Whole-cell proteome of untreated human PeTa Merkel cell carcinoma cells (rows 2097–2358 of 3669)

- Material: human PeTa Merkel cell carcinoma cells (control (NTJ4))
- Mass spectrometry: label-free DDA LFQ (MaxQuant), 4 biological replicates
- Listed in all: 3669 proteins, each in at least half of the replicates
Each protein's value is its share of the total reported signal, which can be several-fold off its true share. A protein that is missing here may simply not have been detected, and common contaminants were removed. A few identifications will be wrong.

| symbol | protein | share (ppm) |
| --- | --- | --- |
| GBA1 | Lysosomal acid glucosylceramidase | 40 |
| UBE2O | (E3-independent) E2 ubiquitin-conjugating enzyme | 39 |
| RAB2B | Ras-related protein Rab-2B | 39 |
| PRRC2C | Protein PRRC2C | 39 |
| UBFD1 | Ubiquitin domain-containing protein UBFD1 | 39 |
| SATB1 | DNA-binding protein SATB1 | 39 |
| PGM3 | Phosphoacetylglucosamine mutase | 39 |
| DHPS | Deoxyhypusine synthase | 39 |
| MBOAT7 | Membrane-bound acylglycerophosphatidylinositol O-acyltransferase MBOAT7 | 39 |
| NIF3L1 | NIF3-like protein 1 | 39 |
| CUL1 | Cullin-1 | 39 |
| PPIE | Peptidyl-prolyl cis-trans isomerase E | 39 |
| LAMB1 | Laminin subunit beta-1 | 39 |
| NUDT3 | Diphosphoinositol polyphosphate phosphohydrolase 1 | 39 |
| SLC44A1 | Choline transporter-like protein 1 | 39 |
| C11orf54 | Ester hydrolase C11orf54 | 39 |
| GATAD2A | Transcriptional repressor p66-alpha | 39 |
| RDH14 | Retinol dehydrogenase 14 | 39 |
| SMAD1/SMAD5 | Mothers against decapentaplegic homolog 1 | 39 |
| UBE2C | Ubiquitin-conjugating enzyme E2 C | 39 |
| LRWD1 | Leucine-rich repeat and WD repeat-containing protein 1 | 39 |
| MYCBP | c-Myc-binding protein | 39 |
| COQ9 | Ubiquinone biosynthesis protein COQ9, mitochondrial | 39 |
| MRPL38 | Large ribosomal subunit protein mL38 | 39 |
| MT-ND1 | NADH-ubiquinone oxidoreductase chain 1 | 39 |
| CACNA2D2 | Voltage-dependent calcium channel subunit alpha-2/delta-2 | 39 |
| RNASEH2B | Ribonuclease H2 subunit B | 39 |
| ASAH1 | Acid ceramidase | 39 |
| ALDH5A1 | Succinate-semialdehyde dehydrogenase, mitochondrial | 38 |
| LAS1L | Ribosomal biogenesis protein LAS1L | 38 |
| SLC7A1 | High affinity cationic amino acid transporter 1 | 38 |
| PIN4 | Peptidyl-prolyl cis-trans isomerase NIMA-interacting 4 | 38 |
| TMED8 | Protein TMED8 | 38 |
| SNX2 | Sorting nexin-2 | 38 |
| GPKOW | G-patch domain and KOW motifs-containing protein | 38 |
| CKAP2 | Cytoskeleton-associated protein 2 | 38 |
| ARID1B | AT-rich interactive domain-containing protein 1B | 38 |
| MFAP1 | Microfibrillar-associated protein 1 | 38 |
| REPS1 | RalBP1-associated Eps domain-containing protein 1 | 38 |
| IDE | Insulin-degrading enzyme | 38 |
| NIPSNAP2 | Protein NipSnap homolog 2 | 38 |
| LHPP | Phospholysine phosphohistidine inorganic pyrophosphate phosphatase | 38 |
| PSMD10 | 26S proteasome non-ATPase regulatory subunit 10 | 38 |
| MON2 | Protein MON2 homolog | 38 |
| PITRM1 | Presequence protease, mitochondrial | 38 |
| MGST3 | Glutathione S-transferase 3, mitochondrial | 38 |
| NENF | Neudesin | 38 |
| MRPL37 | Large ribosomal subunit protein mL37 | 38 |
| PRKAA1 | 5'-AMP-activated protein kinase catalytic subunit alpha-1 | 38 |
| DCUN1D1 | DCN1-like protein 1 | 38 |
| PRKAR1A | cAMP-dependent protein kinase type I-alpha regulatory subunit | 38 |
| BAZ1B | Tyrosine-protein kinase BAZ1B | 38 |
| SEC11C | Signal peptidase complex catalytic subunit SEC11C | 38 |
| HIP1 | Huntingtin-interacting protein 1 | 38 |
| NOC2L | Nucleolar complex protein 2 homolog | 38 |
| ATG4B | Cysteine protease ATG4B | 38 |
| NRM | Nurim | 38 |
| GTF2B | Transcription initiation factor IIB | 38 |
| NPC2 | NPC intracellular cholesterol transporter 2 | 38 |
| PKP3 | Plakophilin-3 | 38 |
| TXNDC12 | Thioredoxin domain-containing protein 12 | 37 |
| LARS2 | Leucine--tRNA ligase, mitochondrial | 37 |
| NDUFB6 | NADH dehydrogenase [ubiquinone] 1 beta subcomplex subunit 6 | 37 |
| RPAP3 | RNA polymerase II-associated protein 3 | 37 |
| CHMP1B | Charged multivesicular body protein 1b | 37 |
| PITHD1 | PITH domain-containing protein 1 | 37 |
| PPID | Peptidyl-prolyl cis-trans isomerase D | 37 |
| TWF1 | Twinfilin-1 | 37 |
| ANXA2/ANXA2P2 | Annexin A2 | 37 |
| LSM6 | U6 snRNA-associated Sm-like protein LSm6 | 37 |
| WDR26 | WD repeat-containing protein 26 | 37 |
| CHD8 | Chromodomain-helicase-DNA-binding protein 8 | 37 |
| SMAP | Small acidic protein | 37 |
| ZC3HAV1L | Zinc finger CCCH-type antiviral protein 1-like | 37 |
| EXOC4 | Exocyst complex component 4 | 37 |
| CEP97 | Centrosomal protein of 97 kDa | 37 |
| STRN4 | Striatin-4 | 37 |
| RAB3GAP2 | Rab3 GTPase-activating protein non-catalytic subunit | 37 |
| TBL2 | Transducin beta-like protein 2 | 37 |
| TPP1 | Tripeptidyl-peptidase 1 | 36 |
| STK39 | STE20/SPS1-related proline-alanine-rich protein kinase | 36 |
| PCSK1N | ProSAAS | 36 |
| ZRANB2 | Zinc finger Ran-binding domain-containing protein 2 | 36 |
| RCOR2 | REST corepressor 2 | 36 |
| MTX1 | Metaxin-1 | 36 |
| GATAD2B | Transcriptional repressor p66-beta | 36 |
| UBLCP1 | Ubiquitin-like domain-containing CTD phosphatase 1 | 36 |
| HYPK | Huntingtin-interacting protein K | 36 |
| TOR1AIP1 | Torsin-1A-interacting protein 1 | 36 |
| HSPA12A | Heat shock 70 kDa protein 12A | 36 |
| ARPC5L | Actin-related protein 2/3 complex subunit 5-like protein | 36 |
| CLUH | Clustered mitochondria protein homolog | 36 |
| RNGTT | mRNA-capping enzyme | 36 |
| NUDT9 | ADP-ribose pyrophosphatase, mitochondrial | 36 |
| ARHGEF7 | Rho guanine nucleotide exchange factor 7 | 36 |
| STK24 | Serine/threonine-protein kinase 24 | 36 |
| FAM3C | Protein FAM3C | 36 |
| RBM12B | RNA-binding protein 12B | 36 |
| PRPF38A | Pre-mRNA-splicing factor 38A | 36 |
| PAK1IP1 | p21-activated protein kinase-interacting protein 1 | 36 |
| PHF6 | PHD finger protein 6 | 36 |
| GSE1 | Genetic suppressor element 1 | 35 |
| NHP2 | H/ACA ribonucleoprotein complex subunit 2 | 35 |
| DBNL | Drebrin-like protein | 35 |
| EIF2B5 | Translation initiation factor eIF2B subunit epsilon | 35 |
| MAGEA9 | Melanoma-associated antigen 9 | 35 |
| MTFP1 | Mitochondrial fission process protein 1 | 35 |
| TRMT112 | Multifunctional methyltransferase subunit TRM112-like protein | 35 |
| SAP30BP | SAP30-binding protein | 35 |
| GTF3C3 | General transcription factor 3C polypeptide 3 | 35 |
| ACSL6 | Long-chain-fatty-acid--CoA ligase 6 | 35 |
| QNG1 | Queuosine 5'-phosphate N-glycosylase/hydrolase | 35 |
| CDH2 | Cadherin-2 | 35 |
| FLII | Protein flightless-1 homolog | 35 |
| PPFIA1 | Liprin-alpha-1 | 35 |
| SUPV3L1 | ATP-dependent RNA helicase SUPV3L1, mitochondrial | 35 |
| TXN2 | Thioredoxin, mitochondrial | 35 |
| ADPRS | ADP-ribosylhydrolase ARH3 | 35 |
| SIRT2 | NAD-dependent protein deacetylase sirtuin-2 | 35 |
| PLXNB2 | Plexin-B2 | 35 |
| MRPS23 | Small ribosomal subunit protein mS23 | 35 |
| RABL6 | Rab-like protein 6 | 35 |
| GPRIN1 | G protein-regulated inducer of neurite outgrowth 1 | 35 |
| PRKCA/PRKCB | Protein kinase C alpha type | 34 |
| PFN2 | Profilin-2 | 34 |
| MADD | MAP kinase-activating death domain protein | 34 |
| SCAF4 | SR-related and CTD-associated factor 4 | 34 |
| PHYHIPL | Phytanoyl-CoA hydroxylase-interacting protein-like | 34 |
| QRICH1 | Transcriptional regulator QRICH1 | 34 |
| OCIAD2 | OCIA domain-containing protein 2 | 34 |
| PPM1B | Protein phosphatase 1B | 34 |
| ARFIP1 | Arfaptin-1 | 34 |
| DNAJC17 | DnaJ homolog subfamily C member 17 | 34 |
| GIT1 | ARF GTPase-activating protein GIT1 | 34 |
| STIM1 | Stromal interaction molecule 1 | 34 |
| NUSAP1 | Nucleolar and spindle-associated protein 1 | 34 |
| PRPF39 | Pre-mRNA-processing factor 39 | 34 |
| NCAPG | Condensin complex subunit 3 | 34 |
| GTF2A1 | Transcription initiation factor IIA subunit 1 | 34 |
| KIF11 | Kinesin-like protein KIF11 | 34 |
| FHL1 | Four and a half LIM domains protein 1 | 34 |
| VPS53 | Vacuolar protein sorting-associated protein 53 homolog | 34 |
| CAMSAP3 | Calmodulin-regulated spectrin-associated protein 3 | 34 |
| UFC1 | Ubiquitin-fold modifier-conjugating enzyme 1 | 34 |
| VGF | Neurosecretory protein VGF | 34 |
| KDM4B | Lysine-specific demethylase 4B | 34 |
| HIGD2A | HIG1 domain family member 2A, mitochondrial | 34 |
| MAPRE2 | Microtubule-associated protein RP/EB family member 2 | 34 |
| RAB3IP | Rab-3A-interacting protein | 33 |
| KYAT3 | Kynurenine--oxoglutarate transaminase 3 | 33 |
| GRK2 | Beta-adrenergic receptor kinase 1 | 33 |
| TMEM65 | Transmembrane protein 65 | 33 |
| UBL4A | Ubiquitin-like protein 4A | 33 |
| NIBAN2 | Protein Niban 2 | 33 |
| SPTLC2 | Serine palmitoyltransferase 2 | 33 |
| ORC3 | Origin recognition complex subunit 3 | 33 |
| HMGCL | Hydroxymethylglutaryl-CoA lyase, mitochondrial | 33 |
| MRPL3 | Large ribosomal subunit protein uL3m | 33 |
| AP2A1 | AP-2 complex subunit alpha-1 | 33 |
| ALG5 | Dolichyl-phosphate beta-glucosyltransferase | 33 |
| USP47 | Ubiquitin carboxyl-terminal hydrolase 47 | 33 |
| PRPSAP1 | Phosphoribosyl pyrophosphate synthase-associated protein 1 | 33 |
| SGPL1 | Sphingosine-1-phosphate lyase 1 | 33 |
| RRP12 | RRP12-like protein | 33 |
| PRIM1 | DNA primase small subunit | 33 |
| AHCTF1 | Protein ELYS | 33 |
| FLNC | Filamin-C | 33 |
| TIMM10 | Mitochondrial import inner membrane translocase subunit Tim10 | 33 |
| CIAPIN1 | Anamorsin | 33 |
| NRF1 | Nuclear respiratory factor 1 | 33 |
| DCAKD | Dephospho-CoA kinase domain-containing protein | 33 |
| TMOD3 | Tropomodulin-3 | 33 |
| RIC8A | Chaperone Ric-8A | 33 |
| PTPN23 | Tyrosine-protein phosphatase non-receptor type 23 | 33 |
| SNAPIN | SNARE-associated protein Snapin | 33 |
| GABPA | GA-binding protein alpha chain | 33 |
| NDUFAF2 | NADH dehydrogenase [ubiquinone] 1 alpha subcomplex assembly factor 2 | 33 |
| DLG1 | Disks large homolog 1 | 33 |
| C8orf82 | UPF0598 protein C8orf82 | 32 |
| SSU72 | RNA polymerase II subunit A C-terminal domain phosphatase SSU72 | 32 |
| TOMM34 | Mitochondrial import receptor subunit TOM34 | 32 |
| MFF | Mitochondrial fission factor | 32 |
| EMC2 | ER membrane protein complex subunit 2 | 32 |
| ADAM10 | Disintegrin and metalloproteinase domain-containing protein 10 | 32 |
| LANCL2 | LanC-like protein 2 | 32 |
| GNL3 | Guanine nucleotide-binding protein-like 3 | 32 |
| PTPRG | Receptor-type tyrosine-protein phosphatase gamma | 32 |
| PPP6C | Serine/threonine-protein phosphatase 6 catalytic subunit | 32 |
| XYLB | Xylulose kinase | 32 |
| NDRG3 | Protein NDRG3 | 32 |
| SNAP25 | Synaptosomal-associated protein 25 | 32 |
| WAPL | Wings apart-like protein homolog | 32 |
| RSF1 | Remodeling and spacing factor 1 | 32 |
| PQBP1 | Polyglutamine-binding protein 1 | 32 |
| PCSK2 | Neuroendocrine convertase 2 | 32 |
| GSS | Glutathione synthetase | 32 |
| UBE2A | Ubiquitin-conjugating enzyme E2 A | 32 |
| RAB27A | Ras-related protein Rab-27A | 32 |
| ATAD1 | Outer mitochondrial transmembrane helix translocase | 32 |
| ATP6V1G2 | V-type proton ATPase subunit G 2 | 31 |
| TEAD1 | Transcriptional enhancer factor TEF-1 | 31 |
| ATPAF2 | ATP synthase mitochondrial F1 complex assembly factor 2 | 31 |
| NARS2 | Asparaginyl-tRNA synthetase | 31 |
| ACOT13 | Acyl-coenzyme A thioesterase 13 | 31 |
| TERF2 | Telomeric repeat-binding factor 2 | 31 |
| NTMT1 | N-terminal Xaa-Pro-Lys N-methyltransferase 1 | 31 |
| RRP1B | Ribosomal RNA processing protein 1 homolog B | 31 |
| AP3B2 | AP-3 complex subunit beta-2 | 31 |
| PRRC2A | Protein PRRC2A | 31 |
| PRCC | Proline-rich protein PRCC | 31 |
| GOLGA4 | Golgin subfamily A member 4 | 31 |
| RNF126 | E3 ubiquitin-protein ligase RNF126 | 31 |
| MRPS34 | Small ribosomal subunit protein mS34 | 31 |
| RCN2 | Reticulocalbin-2 | 31 |
| SYT1 | Synaptotagmin-1 | 31 |
| SPCS3 | Signal peptidase complex subunit 3 | 31 |
| DCAF1 | DDB1- and CUL4-associated factor 1 | 31 |
| CNOT3 | CCR4-NOT transcription complex subunit 3 | 31 |
| ARMC6 | Armadillo repeat-containing protein 6 | 31 |
| FOXK1 | Forkhead box protein K1 | 31 |
| TLN2 | Talin-2 | 31 |
| MBNL1 | Muscleblind-like protein 1 | 31 |
| RBP7 | Retinoid-binding protein 7 | 31 |
| MRPS5 | Small ribosomal subunit protein uS5m | 31 |
| TDP2 | Tyrosyl-DNA phosphodiesterase 2 | 31 |
| APOO | MICOS complex subunit MIC26 | 31 |
| TNIK | TRAF2 and NCK-interacting protein kinase | 31 |
| KNTC1 | Kinetochore-associated protein 1 | 31 |
| PGP | Glycerol-3-phosphate phosphatase | 31 |
| ECSIT | Evolutionarily conserved signaling intermediate in Toll pathway, mitochondrial | 31 |
| POLR2E | DNA-directed RNA polymerases I, II, and III subunit RPABC1 | 31 |
| GIGYF2 | GRB10-interacting GYF protein 2 | 30 |
| PPP4R2 | Serine/threonine-protein phosphatase 4 regulatory subunit 2 | 30 |
| ZNF598 | E3 ubiquitin-protein ligase ZNF598 | 30 |
| RIPK1 | Receptor-interacting serine/threonine-protein kinase 1 | 30 |
| MRPL49 | Large ribosomal subunit protein mL49 | 30 |
| ASPSCR1 | Tether containing UBX domain for GLUT4 | 30 |
| PRPF38B | Pre-mRNA-splicing factor 38B | 30 |
| KDSR | 3-ketodihydrosphingosine reductase | 30 |
| MRPS27 | Small ribosomal subunit protein mS27 | 30 |
| SWAP70 | Switch-associated protein 70 | 30 |
| DRG2 | Developmentally-regulated GTP-binding protein 2 | 30 |
| PELO | Protein pelota homolog | 30 |
| GNB4 | Guanine nucleotide-binding protein subunit beta-4 | 30 |
| PUM3 | Pumilio homolog 3 | 30 |
| MPHOSPH8 | M-phase phosphoprotein 8 | 30 |
| PTPRF | Receptor-type tyrosine-protein phosphatase F | 30 |
| DERA | Deoxyribose-phosphate aldolase | 30 |
| YJU2 | Splicing factor YJU2 | 30 |
| GRN | Progranulin | 30 |
| OXA1L | Mitochondrial inner membrane protein OXA1L | 30 |
| RAB23 | Ras-related protein Rab-23 | 30 |
| SORT1 | Sortilin | 30 |
| TSTD1 | Thiosulfate:glutathione sulfurtransferase | 30 |
| UBQLN1 | Ubiquilin-1 | 30 |
| INTS3 | Integrator complex subunit 3 | 30 |
| HM13 | Signal peptide peptidase | 29 |
| GABARAPL2 | Gamma-aminobutyric acid receptor-associated protein-like 2 | 29 |
| SCLY | Selenocysteine lyase | 29 |
| GNPDA1 | Glucosamine-6-phosphate deaminase 1 | 29 |
| HDGFL3 | Hepatoma-derived growth factor-related protein 3 | 29 |
| MYO19 | Unconventional myosin-XIX | 29 |